== Xenopus laevis XELAEV_18025391mg (Ribosomal_L18_c domain-containing protein) ==

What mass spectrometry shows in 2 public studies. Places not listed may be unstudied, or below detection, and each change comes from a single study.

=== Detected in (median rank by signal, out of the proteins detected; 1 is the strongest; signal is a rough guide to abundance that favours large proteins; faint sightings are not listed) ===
- oocytes: no. 370 of 5100 (1 study)
- D11 blastomere: no. 140 of 430 (1 study)

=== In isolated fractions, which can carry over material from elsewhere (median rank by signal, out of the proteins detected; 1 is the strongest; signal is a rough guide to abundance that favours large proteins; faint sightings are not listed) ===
- D11 blastomere, aspirated subcellular portion: no. 220 of 1200 (1 study)